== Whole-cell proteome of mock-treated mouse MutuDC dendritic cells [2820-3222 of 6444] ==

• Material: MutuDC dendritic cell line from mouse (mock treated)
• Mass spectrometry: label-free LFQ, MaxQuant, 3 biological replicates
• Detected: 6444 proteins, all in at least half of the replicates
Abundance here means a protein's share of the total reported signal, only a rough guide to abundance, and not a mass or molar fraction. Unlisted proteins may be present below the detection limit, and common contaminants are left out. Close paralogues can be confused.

Ethanolamine-phosphate cytidylyltransferase (Pcyt2): 32 ppm; Enoyl-CoA hydratase, mitochondrial (Echs1): 32 ppm; Ubiquitin-protein ligase E3C (Ube3c): 32 ppm; THO complex subunit 3 (Thoc3): 32 ppm; WD repeat-containing protein 48 (Wdr48): 32 ppm; Exosome complex component RRP46 (Exosc5): 32 ppm; Spindle assembly abnormal protein 6 homolog (Sass6): 32 ppm; Ubiquitin-conjugating enzyme E2 Z (Ube2z): 32 ppm; Microtubule-associated protein RP/EB family member 2 (Mapre2): 32 ppm; Ras-related protein Rab-5B (Rab5b): 32 ppm; Protein ecdysoneless homolog (Ecd): 32 ppm; Zinc finger protein 706 (Znf706): 32 ppm; TBC1 domain family member 5 (Tbc1d5): 32 ppm; PDZ and LIM domain protein 2 (Pdlim2): 32 ppm; Transmembrane emp24 domain-containing protein 4 (Tmed4): 32 ppm; Transducin-like enhancer protein 3 (Tle3): 32 ppm; Endonuclease domain-containing 1 protein (Endod1): 32 ppm; Glutamate--cysteine ligase catalytic subunit (Gclc): 32 ppm; Striatin-4 (Strn4): 32 ppm.
DNA-directed RNA polymerases I and III subunit RPAC2 (Polr1d): 32 ppm; Armadillo repeat-containing protein 6 (Armc6): 32 ppm; N(6)-adenosine-methyltransferase catalytic subunit METTL3 (Mettl3): 32 ppm; Calcium load-activated calcium channel (Tmco1): 32 ppm; Serine/threonine-protein kinase RIO1 (Riok1): 32 ppm; ADP-ribose pyrophosphatase, mitochondrial (Nudt9): 32 ppm; UDP-N-acetylhexosamine pyrophosphorylase-like protein 1 (Uap1l1): 32 ppm; Signal recognition particle 19 kDa protein (Srp19): 32 ppm; TRAF3-interacting JNK-activating modulator (Traf3ip3): 32 ppm; Phosphoinositide 3-kinase regulatory subunit 4 (Pik3r4): 32 ppm; Small ribosomal subunit protein uS7m (Mrps7): 32 ppm; Protein HEXIM1 (Hexim1): 32 ppm; Glycogenin-1 (Gyg1): 32 ppm; Periodic tryptophan protein 2 homolog (Pwp2): 32 ppm; Ubiquitin-conjugating enzyme E2 E3 (Ube2e3): 32 ppm; Basigin (Bsg): 32 ppm; WD repeat-containing protein 74 (Wdr74): 32 ppm; General transcription factor IIE subunit 1 (Gtf2e1): 32 ppm; Coiled-coil-helix-coiled-coil-helix domain-containing protein 2 (Chchd2): 32 ppm.
O-phosphoseryl-tRNA(Sec) selenium transferase (Sepsecs): 32 ppm; Lipid droplet-associated hydrolase (Ldah): 32 ppm; Cell cycle control protein 50A (Tmem30a): 32 ppm; DNA replication complex GINS protein SLD5 (Gins4): 32 ppm; Mitochondrial carnitine/acylcarnitine carrier protein (Slc25a20): 31 ppm; Platelet-activating factor acetylhydrolase IB subunit alpha2 (Pafah1b2): 31 ppm; Dedicator of cytokinesis protein 5 (Dock5): 31 ppm; Mitogen-activated protein kinase kinase kinase kinase 4 (Map4k4): 31 ppm; Signal transducing adapter molecule 2 (Stam2): 31 ppm; Methylcrotonoyl-CoA carboxylase beta chain, mitochondrial (Mccc2): 31 ppm; Telomeric repeat-binding factor 2 (Terf2): 31 ppm; Large ribosomal subunit protein uL30-like 1 (Rpl7l1): 31 ppm; Methylcrotonoyl-CoA carboxylase subunit alpha, mitochondrial (Mccc1): 31 ppm; Integrin alpha-6 (Itga6): 31 ppm; Tudor and KH domain-containing protein (Tdrkh): 31 ppm; 3'-5' exoribonuclease 1 (Eri1): 31 ppm; Neurobeachin-like protein 2 (Nbeal2): 31 ppm; Ubiquitin-conjugating enzyme E2 Q1 (Ube2q1): 31 ppm; Importin-8 (Ipo8): 31 ppm.
Beta-1,4 N-acetylgalactosaminyltransferase 1 (B4galnt1): 31 ppm; Coiled-coil domain-containing protein 86 (Ccdc86): 31 ppm; Histone-lysine N-methyltransferase 2D (Kmt2d): 31 ppm; Exocyst complex component 2 (Exoc2): 31 ppm; Vacuolar protein sorting-associated protein 41 homolog (Vps41): 31 ppm; E3 UFM1-protein ligase 1 (Ufl1): 31 ppm; ADP-ribosylation factor-like protein 8A (Arl8a): 31 ppm; Transformer-2 protein homolog alpha (Tra2a): 31 ppm; Pumilio homolog 1 (Pum1): 31 ppm; Transcription initiation factor TFIID subunit 9 (Taf9/Taf9b): 31 ppm; DNA-binding protein Ikaros (Ikzf1): 31 ppm; Heat shock factor-binding protein 1 (Hsbp1): 31 ppm; CD81 antigen (Cd81): 31 ppm; Protein O-glucosyltransferase 2 (Poglut2): 31 ppm; CCR4-NOT transcription complex subunit 3 (Cnot3): 31 ppm; Disintegrin and metalloproteinase domain-containing protein 10 (Adam10): 31 ppm; Integrator complex subunit 12 (Ints12): 31 ppm; Inactive hydroxysteroid dehydrogenase-like protein 1 (Hsdl1): 31 ppm; Nucleolar complex protein 4 homolog (Noc4l): 31 ppm.
Polyadenylate-binding protein-interacting protein 1 (Paip1): 30 ppm; Vacuolar fusion protein MON1 homolog A (Mon1a): 30 ppm, found in 2 of 3; Elongator complex protein 2 (Elp2): 30 ppm; Nucleolar complex protein 3 homolog (Noc3l): 30 ppm; NADH dehydrogenase [ubiquinone] 1 beta subcomplex subunit 11, mitochondrial (Ndufb11): 30 ppm; Selenoprotein H (Selenoh): 30 ppm; Cytochrome c oxidase subunit 7C, mitochondrial (Cox7c): 30 ppm; AP-3 complex subunit sigma-1 (Ap3s1): 30 ppm; E3 ubiquitin-protein ligase TRIM56 (Trim56): 30 ppm; Outer mitochondrial transmembrane helix translocase (Atad1): 30 ppm; Kinetochore protein NDC80 homolog (Ndc80): 30 ppm; Bis(5'-nucleosyl)-tetraphosphatase [asymmetrical] (Nudt2): 30 ppm; Integrator complex subunit 2 (Ints2): 30 ppm; Striatin-interacting protein 1 (Strip1): 30 ppm; Large ribosomal subunit protein mL39 (Mrpl39): 30 ppm; Nucleoporin Nup43 (Nup43): 30 ppm; Ribulose-phosphate 3-epimerase (Rpe): 30 ppm; Cytosolic iron-sulfur assembly component 2B (Ciao2b): 30 ppm; Rab proteins geranylgeranyltransferase component A 1 (Chm): 30 ppm.
Integral membrane protein 2C (Itm2c): 30 ppm; NADH dehydrogenase [ubiquinone] 1 beta subcomplex subunit 5, mitochondrial (Ndufb5): 30 ppm; Protein-lysine N-trimethyltransferase SMYD5 (Smyd5): 30 ppm; DNA-directed RNA polymerase I subunit RPA2 (Polr1b): 30 ppm; Large ribosomal subunit protein uL15m (Mrpl15): 30 ppm; Kelch-like protein 7 (Klhl7): 30 ppm, found in 2 of 3; NADH dehydrogenase [ubiquinone] 1 alpha subcomplex subunit 2 (Ndufa2): 30 ppm; BLOC-2 complex member HPS5 (Hps5): 30 ppm; Anaphase-promoting complex subunit 4 (Anapc4): 30 ppm; Beta-mannosidase (Manba): 30 ppm; COMM domain-containing protein 8 (Commd8): 30 ppm; Exopolyphosphatase PRUNE1 (Prune1): 30 ppm; Methylmalonyl-CoA mutase, mitochondrial (Mmut): 30 ppm; Peptidyl-prolyl cis-trans isomerase F, mitochondrial (Ppif): 30 ppm; Interferon-stimulated 20 kDa exonuclease-like 2 (Isg20l2): 30 ppm; Carnitine O-palmitoyltransferase 2, mitochondrial (Cpt2): 30 ppm; Chromodomain Y-like protein (Cdyl): 30 ppm; Signal peptidase complex catalytic subunit SEC11C (Sec11c): 30 ppm; RNA-binding protein NOB1 (Nob1): 30 ppm.
Phosphatidylinositol 3,4,5-trisphosphate 5-phosphatase 2 (Inppl1): 30 ppm; Transcriptional regulator QRICH1 (Qrich1): 30 ppm; AP-2 complex subunit sigma (Ap2s1): 30 ppm; Kunitz-type protease inhibitor 1 (Spint1): 30 ppm; MHC class II regulatory factor RFX1 (Rfx1): 30 ppm; Ubiquitin-associated and SH3 domain-containing protein B (Ubash3b): 29 ppm; Dolichyl-diphosphooligosaccharide--protein glycosyltransferase subunit MAGT1 (Magt1): 29 ppm; CCR4-NOT transcription complex subunit 2 (Cnot2): 29 ppm; Transcription factor BTF3 homolog 4 (Btf3l4): 29 ppm; Exocyst complex component 7 (Exoc7): 29 ppm; Phosphopentomutase (Pgm2): 29 ppm; CREB-regulated transcription coactivator 2 (Crtc2): 29 ppm; Cyclin-dependent kinase 12 (Cdk12): 29 ppm; Integrin alpha-4 (Itga4): 29 ppm; Muskelin (Mkln1): 29 ppm; SRA stem-loop-interacting RNA-binding protein, mitochondrial (Slirp): 29 ppm; Thioredoxin domain-containing protein 9 (Txndc9): 29 ppm; Ribosome biogenesis protein NOP53 (Nop53): 29 ppm; 1-phosphatidylinositol 4,5-bisphosphate phosphodiesterase beta-2 (Plcb2): 29 ppm.
Trafficking protein particle complex subunit 13 (Trappc13): 29 ppm; Arf-GAP domain and FG repeat-containing protein 2 (Agfg2): 29 ppm; Arf-GAP with GTPase, ANK repeat and PH domain-containing protein 3 (Agap3): 29 ppm; DDB1- and CUL4-associated factor 8 (Dcaf8): 29 ppm; SWI/SNF-related matrix-associated actin-dependent regulator of chromatin subfamily A-like protein 1 (Smarcal1): 29 ppm; Hyaluronan mediated motility receptor (Hmmr): 29 ppm; Sterile alpha motif domain-containing protein 1 (Samd1): 29 ppm; GPI-anchor transamidase component PIGT (Pigt): 29 ppm; Kinesin-like protein KIF7 (Kif7): 29 ppm; Deoxyribonuclease-2-alpha (Dnase2): 29 ppm; Deoxyhypusine synthase (Dhps): 29 ppm; Ribosomal biogenesis protein LAS1L (Las1l): 29 ppm; Sodium channel and clathrin linker 1 (Sclt1): 29 ppm; SWI/SNF-related matrix-associated actin-dependent regulator of chromatin subfamily D member 1 (Smarcd1): 29 ppm; Chromosome transmission fidelity protein 18 homolog (Chtf18): 29 ppm; Mediator of RNA polymerase II transcription subunit 24 (Med24): 29 ppm; mRNA-decapping enzyme 1A (Dcp1a): 28 ppm; PHD finger protein 6 (Phf6): 28 ppm; Myosin phosphatase Rho-interacting protein (Mprip): 28 ppm.
Ubiquitin thioesterase otulin (Otulin): 28 ppm; HEAT repeat-containing protein 6 (Heatr6): 28 ppm; V-type proton ATPase 116 kDa subunit a 2 (Atp6v0a2): 28 ppm; ATP-binding cassette sub-family F member 3 (Abcf3): 28 ppm; Integrator complex subunit 5 (Ints5): 28 ppm; ATP-dependent RNA helicase DDX51 (Ddx51): 28 ppm; Thioredoxin domain-containing protein 16 (Txndc16): 28 ppm; Transcriptional repressor protein YY1 (Yy1): 28 ppm; Neurofibromin (Nf1): 28 ppm; tRNA (34-2'-O)-methyltransferase regulator WDR6 (Wdr6): 28 ppm; Carbonyl reductase [NADPH] 3 (Cbr3): 28 ppm; BAG family molecular chaperone regulator 3 (Bag3): 28 ppm; Ubiquitin-conjugating enzyme E2 variant 2 (Ube2v2): 28 ppm; Syntaxin-6 (Stx6): 28 ppm; CD2 antigen cytoplasmic tail-binding protein 2 (Cd2bp2): 28 ppm; NADH dehydrogenase [ubiquinone] iron-sulfur protein 5 (Ndufs5): 28 ppm; Proteasome activator complex subunit 4 (Psme4): 28 ppm; Syntaxin-18 (Stx18): 28 ppm; Pre-mRNA-splicing factor SLU7 (Slu7): 28 ppm.
G-patch domain and KOW motifs-containing protein (Gpkow): 28 ppm; Large ribosomal subunit protein uL29m (Mrpl47): 28 ppm; Protein CBFA2T3 (Cbfa2t3): 28 ppm; Protein phosphatase 1B (Ppm1b): 28 ppm; NAD-dependent protein deacetylase sirtuin-2 (Sirt2): 28 ppm; ADP-ribosylation factor-like protein 2 (Arl2): 28 ppm; 3-mercaptopyruvate sulfurtransferase (Mpst): 28 ppm; Ester hydrolase C11orf54 homolog (Q91V76): 28 ppm; Ubiquitin-like protein ISG15 (Isg15): 28 ppm; Polyamine-modulated factor 1 (Pmf1): 28 ppm; Lymphocyte antigen 6E (Ly6e): 28 ppm; Disco-interacting protein 2 homolog B (Dip2b): 28 ppm; Single-stranded DNA-binding protein, mitochondrial (Ssbp1): 28 ppm; Cyclin-K (Ccnk): 28 ppm; U6 snRNA-associated Sm-like protein LSm1 (Lsm1): 28 ppm; WD repeat-containing protein 81 (Wdr81): 28 ppm; Integrator complex subunit 6 (Ints6): 28 ppm; Tetratricopeptide repeat protein 1 (Ttc1): 28 ppm; Nuclear receptor coactivator 2 (Ncoa2): 28 ppm.
Large ribosomal subunit protein uL11m (Mrpl11): 27 ppm; Small ribosomal subunit protein uS2m (Mrps2): 27 ppm; Ran-binding protein 10 (Ranbp10): 27 ppm; Mitochondrial glutamate carrier 1 (Slc25a22): 27 ppm; Endoribonuclease Dicer (Dicer1): 27 ppm; Armadillo repeat-containing protein 1 (Armc1): 27 ppm; Propionyl-CoA carboxylase alpha chain, mitochondrial (Pcca): 27 ppm; Sarcoplasmic/endoplasmic reticulum calcium ATPase regulator ARLN (Arln): 27 ppm; 3-hydroxyisobutyrate dehydrogenase, mitochondrial (Hibadh): 27 ppm; Rab-like protein 6 (Rabl6): 27 ppm; 7-methylguanosine phosphate-specific 5'-nucleotidase (Nt5c3b): 27 ppm; Double-strand break repair protein MRE11 (Mre11): 27 ppm; SLIT-ROBO Rho GTPase-activating protein 3 (Srgap3): 27 ppm; ARF GTPase-activating protein GIT1 (Git1): 27 ppm; Leucine zipper protein 1 (Luzp1): 27 ppm; Golgi integral membrane protein 4 (Golim4): 27 ppm; Peroxisomal membrane protein 11B (Pex11b): 27 ppm; Protein NDRG3 (Ndrg3): 27 ppm; RWD domain-containing protein 1 (Rwdd1): 27 ppm.
TraB domain-containing protein (Trabd): 27 ppm; Zinc finger and BTB domain-containing protein 7A (Zbtb7a): 27 ppm; GDH/6PGL endoplasmic bifunctional protein (H6pd): 27 ppm; Ribosomal oxygenase 2 (Riox2): 27 ppm; Mothers against decapentaplegic homolog 4 (Smad4): 27 ppm; Probable RNA polymerase II nuclear localization protein SLC7A6OS (Slc7a6os): 27 ppm; Mediator of RNA polymerase II transcription subunit 17 (Med17): 27 ppm; Transmembrane emp24 domain-containing protein 3 (Tmed3): 27 ppm; Cytoskeleton-associated protein 2 (Ckap2): 27 ppm; AP2-associated protein kinase 1 (Aak1): 27 ppm; DCN1-like protein 1 (Dcun1d1): 27 ppm; DISP complex protein LRCH3 (Lrch3): 27 ppm; Small ribosomal subunit protein mS23 (Mrps23): 27 ppm; Zinc finger protein 830 (Znf830): 27 ppm; Sideroflexin-3 (Sfxn3): 27 ppm; Negative elongation factor E (Nelfe): 27 ppm; Migration and invasion enhancer 1 (Mien1): 27 ppm; Calponin-3 (Cnn3): 27 ppm; Exosome complex component RRP4 (Exosc2): 27 ppm.
RAC-beta serine/threonine-protein kinase (Akt2): 27 ppm; Dihydroorotate dehydrogenase (quinone), mitochondrial (Dhodh): 27 ppm; Acyl-protein thioesterase 1 (Lypla1): 27 ppm; Solute carrier family 2, facilitated glucose transporter member 6 (Slc2a6): 27 ppm; General transcription factor IIE subunit 2 (Gtf2e2): 27 ppm; Peflin (Pef1): 27 ppm; Coiled-coil domain-containing protein 6 (Ccdc6): 27 ppm; CDK-activating kinase assembly factor MAT1 (Mnat1): 27 ppm; DnaJ homolog subfamily C member 5 (Dnajc5): 27 ppm; PRKR-interacting protein 1 (Prkrip1): 26 ppm; Tight junction protein 2 (Tjp2): 26 ppm; DNA mismatch repair protein Mlh1 (Mlh1): 26 ppm; Pleckstrin homology domain-containing family O member 1 (Plekho1): 26 ppm; Nucleolar protein 8 (Nol8): 26 ppm; Transcription and mRNA export factor ENY2 (Eny2): 26 ppm; Stomatin (Stom): 26 ppm; Calcium/calmodulin-dependent protein kinase type II subunit delta (Camk2d): 26 ppm; Replication termination factor 2 (Rtf2): 26 ppm; Condensin-2 complex subunit H2 (Ncaph2): 26 ppm.
Histone H3.1 (H3c1): 26 ppm; Histone lysine acetyltransferase CREBBP (Crebbp): 26 ppm; F-BAR and double SH3 domains protein 2 (Fchsd2): 26 ppm; Small ribosomal subunit protein mS39 (Ptcd3): 26 ppm; Protein transport protein Sec61 subunit gamma (Sec61g): 26 ppm; Large ribosomal subunit protein uL1m (Mrpl1): 26 ppm; Trafficking protein particle complex subunit 4 (Trappc4): 26 ppm; Sorting nexin-17 (Snx17): 26 ppm; TNFAIP3-interacting protein 1 (Tnip1): 26 ppm; Exosome complex component RRP40 (Exosc3): 26 ppm; Estradiol 17-beta-dehydrogenase 11 (Hsd17b11): 26 ppm; Small ribosomal subunit protein mS31 (Mrps31): 26 ppm; Galactokinase (Galk1): 26 ppm; Pro-interleukin-16 (Il16): 26 ppm; tRNA (adenine(58)-N(1))-methyltransferase non-catalytic subunit TRM6 (Trmt6): 26 ppm; Dolichol-phosphate mannosyltransferase subunit 1 (Dpm1): 26 ppm; Speckle targeted PIP5K1A-regulated poly(A) polymerase (Tut1): 26 ppm; BLOC-2 complex member HPS3 (Hps3): 26 ppm; Peptidyl-prolyl cis-trans isomerase-like 3 (Ppil3): 26 ppm.
DNA polymerase beta (Polb): 26 ppm; DNA ligase 3 (Lig3): 26 ppm; AT-rich interactive domain-containing protein 4A (Arid4a): 26 ppm; Proline-serine-threonine phosphatase-interacting protein 1 (Pstpip1): 26 ppm; Mixed lineage kinase domain-like protein (Mlkl): 26 ppm; Carnitine O-palmitoyltransferase 1, liver isoform (Cpt1a): 26 ppm; Mannose-P-dolichol utilization defect 1 protein (Mpdu1): 26 ppm; Bax inhibitor 1 (Tmbim6): 26 ppm; Phosphorylated adapter RNA export protein (Phax): 26 ppm; Dynactin subunit 3 (Dctn3): 26 ppm; Sentrin-specific protease 1 (Senp1): 25 ppm; Ubiquitin carboxyl-terminal hydrolase 34 (Usp34): 25 ppm; Autophagy-related protein 2 homolog B (Atg2b): 25 ppm; Disks large-associated protein 4 (Dlgap4): 25 ppm; Lysosomal dipeptide transporter MFSD1 (Mfsd1): 25 ppm; Golgin subfamily A member 4 (Golga4): 25 ppm; Frataxin, mitochondrial (Fxn): 25 ppm; Negative elongation factor D (Nelfcd): 25 ppm; ATPase family AAA domain-containing protein 5 (Atad5): 25 ppm.
ELKS/Rab6-interacting/CAST family member 1 (Erc1): 25 ppm; Ribosome production factor 1 (Rpf1): 25 ppm; Junctional adhesion molecule-like (Jaml): 25 ppm; Geranylgeranyl transferase type-1 subunit beta (Pggt1b): 25 ppm; E3 ubiquitin-protein ligase CHIP (Stub1): 25 ppm; Histone deacetylase 4 (Hdac4): 25 ppm; Myocardin-related transcription factor A (Mrtfa): 25 ppm; Arf-GAP with Rho-GAP domain, ANK repeat and PH domain-containing protein 1 (Arap1): 25 ppm; Endothelin-converting enzyme 1 (Ece1): 25 ppm; Small ribosomal subunit protein uS5m (Mrps5): 25 ppm; Polynucleotide 5'-hydroxyl-kinase NOL9 (Nol9): 25 ppm; Large ribosomal subunit protein mL46 (Mrpl46): 25 ppm; Bromodomain adjacent to zinc finger domain protein 2A (Baz2a): 25 ppm; Rab GTPase-binding effector protein 2 (Rabep2): 25 ppm; Eukaryotic translation initiation factor 2D (Eif2d): 25 ppm; Protein zwilch homolog (Zwilch): 25 ppm; Interferon-inducible double-stranded RNA-dependent protein kinase activator A (Prkra): 25 ppm; F-box only protein 5 (Fbxo5): 25 ppm; RNA-binding protein 34 (Rbm34): 25 ppm.
Pro-cathepsin H (Ctsh): 25 ppm; Ergosterol biosynthetic protein 28 homolog (Erg28): 25 ppm; Protein CUSTOS (Custos): 25 ppm; General transcription and DNA repair factor IIH helicase/translocase subunit XPB (Ercc3): 25 ppm; U6 snRNA-associated Sm-like protein LSm6 (Lsm6): 25 ppm; TGF-beta-activated kinase 1 and MAP3K7-binding protein 1 (Tab1): 25 ppm; Serine/threonine-protein kinase 3 (Stk3): 25 ppm; NudC domain-containing protein 3 (Nudcd3): 25 ppm; Cingulin-like protein 1 (Cgnl1): 25 ppm; GTP:AMP phosphotransferase AK3, mitochondrial (Ak3): 25 ppm; Oxysterol-binding protein-related protein 3 (Osbpl3): 25 ppm; Succinate dehydrogenase cytochrome b560 subunit, mitochondrial (Sdhc): 25 ppm; Ubiquitin carboxyl-terminal hydrolase 38 (Usp38): 25 ppm; BRCA2 and CDKN1A-interacting protein (Bccip): 25 ppm; Ras-related protein Rab-9A (Rab9a): 25 ppm; E3 ubiquitin-protein ligase MYCBP2 (Mycbp2): 25 ppm; DNA-directed RNA polymerases I, II, and III subunit RPABC5 (Polr2l): 24 ppm; Phosphatidylinositol 4-phosphate 5-kinase type-1 gamma (Pip5k1c): 24 ppm; E3 ubiquitin-protein ligase KCMF1 (Kcmf1): 24 ppm.
Dual specificity mitogen-activated protein kinase kinase 4 (Map2k4): 24 ppm; Nesprin-3 (Syne3): 24 ppm; NADH dehydrogenase [ubiquinone] 1 alpha subcomplex subunit 12 (Ndufa12): 24 ppm; Baculoviral IAP repeat-containing protein 5 (Birc5): 24 ppm; Tubulin-specific chaperone C (Tbcc): 24 ppm; ESF1 homolog (Esf1): 24 ppm; Enolase-phosphatase E1 (Enoph1): 24 ppm; Guanine nucleotide-binding protein G(q) subunit alpha (Gnaq): 24 ppm; Ribose-5-phosphate isomerase (Rpia): 24 ppm; Nuclear receptor corepressor 2 (Ncor2): 24 ppm; Mitochondrial intermembrane space import and assembly protein 40 (Chchd4): 24 ppm; ATP-dependent DNA helicase Q1 (Recql): 24 ppm; Ubiquitin carboxyl-terminal hydrolase 48 (Usp48): 24 ppm; Peroxisomal membrane protein PEX14 (Pex14): 24 ppm; GON-4-like protein (Gon4l): 24 ppm; Disks large-associated protein 5 (Dlgap5): 24 ppm; ADP-ribosylation factor GTPase-activating protein 3 (Arfgap3): 24 ppm; SUZ RNA-binding domain-containing (Szrd1): 24 ppm; Pterin-4-alpha-carbinolamine dehydratase 2 (Pcbd2): 24 ppm.
Nuclear cap-binding protein subunit 3 (Ncbp3): 24 ppm; FAD-linked sulfhydryl oxidase ALR (Gfer): 24 ppm; Zinc finger protein 592 (Znf592): 24 ppm; ATP-dependent RNA helicase SUPV3L1, mitochondrial (Supv3l1): 24 ppm; 7-dehydrocholesterol reductase (Dhcr7): 24 ppm; Poly(A)-specific ribonuclease PARN (Parn): 24 ppm; Inactive phospholipase C-like protein 2 (Plcl2): 24 ppm; Protein SSXT (Ss18): 24 ppm; Dehydrogenase/reductase SDR family member 13 (Dhrs13): 24 ppm; Septin-5 (Septin5): 24 ppm; Ubiquitin-like protein 4A (Ubl4a): 24 ppm; COP9 signalosome complex subunit 7a (Cops7a): 24 ppm; Coiled-coil domain-containing protein 134 (Ccdc134): 24 ppm; DENN domain-containing protein 1B (Dennd1b): 24 ppm; Ubiquitin-like protein 7 (Ubl7): 24 ppm; Ribosome-releasing factor 2, mitochondrial (Gfm2): 24 ppm; Adaptin ear-binding coat-associated protein 2 (Necap2): 24 ppm; TBC1 domain family member 9 (Tbc1d9): 24 ppm; Sphingosine-1-phosphate phosphatase 1 (Sgpp1): 24 ppm.
Geranylgeranyl transferase type-2 subunit alpha (Rabggta): 24 ppm; Poly(A) RNA polymerase, mitochondrial (Mtpap): 24 ppm; Ribosomal oxygenase 1 (Riox1): 24 ppm; Protein CTLA-2-beta (Ctla2b): 24 ppm; Zinc finger FYVE domain-containing protein 16 (Zfyve16): 24 ppm; DNA polymerase epsilon subunit 3 (Pole3): 24 ppm; Disintegrin and metalloproteinase domain-containing protein 17 (Adam17): 24 ppm; Polyhomeotic-like protein 2 (Phc2): 24 ppm; YTH domain-containing family protein 1 (Ythdf1): 24 ppm; Exosome complex component MTR3 (Exosc6): 24 ppm; Tether containing UBX domain for GLUT4 (Aspscr1): 24 ppm; SCY1-like protein 2 (Scyl2): 24 ppm; MAU2 chromatid cohesion factor homolog (Mau2): 24 ppm; Guanidinoacetate N-methyltransferase (Gamt): 24 ppm; Exosome complex component CSL4 (Exosc1): 24 ppm; Glutamine amidotransferase-like class 1 domain-containing protein 1 (Gatd1): 24 ppm; X-linked lymphocyte-regulated protein PM1 (Xlr): 24 ppm; Aspartyl/asparaginyl beta-hydroxylase (Asph): 24 ppm; Endoribonuclease LACTB2 (Lactb2): 24 ppm.
WD repeat-containing protein 70 (Wdr70): 24 ppm; Lipid droplet-regulating VLDL assembly factor AUP1 (Aup1): 24 ppm; Endoplasmic reticulum-Golgi intermediate compartment protein 1 (Ergic1): 24 ppm; Dedicator of cytokinesis protein 4 (Dock4): 24 ppm; Polyphosphoinositide phosphatase (Fig4): 24 ppm; Host cell factor 2 (Hcfc2): 24 ppm; Active regulator of SIRT1 (Rps19bp1): 24 ppm; Phosphatidylinositol-3,5-bisphosphate 3-phosphatase MTMR14 (Mtmr14): 24 ppm; 3-hydroxyanthranilate 3,4-dioxygenase (Haao): 23 ppm; ATPase MORC2A (Morc2a): 23 ppm; tRNA (adenine(58)-N(1))-methyltransferase catalytic subunit TRMT61A (Trmt61a): 23 ppm; WD repeat-containing protein 76 (Wdr76): 23 ppm; Ubiquitin conjugation factor E4 A (Ube4a): 23 ppm; Mediator of RNA polymerase II transcription subunit 16 (Med16): 23 ppm; Centrosome-associated protein 350 (Cep350): 23 ppm; Phosphatidylinositol-3,5-bisphosphate 3-phosphatase MTMR6 (Mtmr6): 23 ppm; NADH dehydrogenase [ubiquinone] 1 beta subcomplex subunit 4 (Ndufb4): 23 ppm; Activating signal cointegrator 1 complex subunit 3 (Ascc3): 23 ppm; NEDD8-conjugating enzyme UBE2F (Ube2f): 23 ppm.
Exosome complex component RRP45 (Exosc9): 23 ppm; Integrator complex subunit 9 (Ints9): 23 ppm; Peroxiredoxin-like 2A (Prxl2a): 23 ppm; Large ribosomal subunit protein mL50 (Mrpl50): 23 ppm.